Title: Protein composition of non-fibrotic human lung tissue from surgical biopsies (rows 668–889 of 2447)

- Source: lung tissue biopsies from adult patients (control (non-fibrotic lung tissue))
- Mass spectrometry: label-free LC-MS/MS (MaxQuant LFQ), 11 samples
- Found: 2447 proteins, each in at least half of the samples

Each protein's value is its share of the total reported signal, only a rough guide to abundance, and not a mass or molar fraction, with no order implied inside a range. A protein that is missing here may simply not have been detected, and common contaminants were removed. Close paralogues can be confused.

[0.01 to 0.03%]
- AARS1
- ABCA3
- ABHD14B
- ACAA1
- ACADVL
- ACO1
- AFM
- AK3
- AKR7A2
- AP2A2
- APEH
- APMAP
- APOD
- APRT
- ARCN1
- ARPC5
- ASPN
- ATP2B4
- ATP5PB
- BANF1
- BLVRA
- C5
- C7
- CAMK2D
- CAPS
- CBX3
- CCT7
- CD101
- CD36
- CD55
- CDC37
- CHCHD3
- CLIC2
- CMPK1
- COL4A3
- COPA
- COPB1
- COPB2
- COTL1
- COX4I1
- COX5A
- COX6B1
- CTSZ
- CTTN
- DDB1
- DDOST
- DDT/DDTL
- DDX39B
- DECR1
- DNM2
- DPP7
- DYNC1I2
- EEF1B2
- EHD3
- EIF2S3/EIF2S3B
- EIF3A
- EIF4H
- ENAH
- EPB41
- EPB42
- ERH
- ERP44
- ETFB
- FAM120A
- FBN2
- FLII
- FLOT2
- FMNL1
- FTL
- GAA
- GBP1
- GDI1
- GLRX
- GNAS
- GPD1L
- GPX3
- GSTK1
- H1-10
- H2AZ2/H2AZ1
- HADH
- HCLS1
- HDLBP
- HEBP1
- HEXB
- HIP1
- HNRNPH2
- HSPA4
- HYOU1
- IGKV2-28/IGKV2D-28/IGKV2D-40
- IGKV3-20
- ILF2
- ITGA3
- LAMP1
- LIMS1
- LMAN1
- LMAN2
- LSP1
- LTBP4
- MAOB
- MAPK3
- MAT2B
- MATR3
- MCAM
- MECP2
- MFAP4
- MMRN2
- MRC1
- MTDH
- MTHFD1
- MTPN
- MYDGF
- NANS
- NAP1L4
- NIBAN2
- NNT
- NPEPPS
- NSF
- NSFL1C
- NUDC
- NUTF2
- OLFML3
- PACSIN2
- PAFAH1B1
- PAK2
- PARVA
- PDLIM3
- PDXK
- PEA15
- PGM2
- PGRMC1
- PHPT1
- PLIN3
- PML
- PNP
- POR
- PPP1CB
- PPP1R12A
- PRKAR1A
- PRPS1
- PSMA1
- PSMA4
- PSMB1
- PSMB4
- PSMC2
- PSMC4
- PSMC6
- PTGES3
- QDPR
- RAB2A
- RAB8B
- RAD23B
- RALY
- RPL10
- RPL10A
- RPL12
- RPL14
- RPL15
- RPL17
- RPL18
- RPL23
- RPL26L1/RPL26
- RPL27A
- RPL29
- RPL30
- RPL31
- RPL32
- RPLP1
- RPS10
- RPS15A
- RPS16
- RPS17
- RPS2
- RPS21
- RPS27
- RPS4X
- RPS7
- RPS9
- RRAS
- RTCB
- RUVBL1
- SDHA
- SEC31A
- SEC61B
- SERPINB9
- SHTN1
- SLC25A11
- SLC25A24
- SLC2A1
- SNU13
- SORBS2
- SRP14
- SRSF3
- STAT1
- STRAP
- STX7
- SUB1
- SUCLG2
- SUN2
- SYNCRIP
- SYNM
- SYNPO2
- TJP2
- TMEM43
- TMPO
- TMT1A
- TNC
- TNKS1BP1
- TPR
- TTR
- TUBB6
- TXNL1
- UFM1
- UGGT1
- USO1
- USP14
- VAPA
- VAPB
- VARS1
- VASP
- VCAN
- VPS35
- VWA1